## Chlorocebus sabaeus SAP130 (Sin3A associated protein 130)

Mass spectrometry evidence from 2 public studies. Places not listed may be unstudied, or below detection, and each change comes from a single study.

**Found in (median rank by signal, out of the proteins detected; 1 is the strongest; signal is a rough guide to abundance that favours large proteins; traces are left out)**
* COS-7 cells [no. 3500 of 7900 (1 study)]
* Vero E6 cells (Chlorocebus sabaeus with Severe acute respiratory syndrome coronavirus 2) [no. 3700 of 6100 (1 study)]
* Vero E6 cells [no. 3800 of 6100 (1 study)]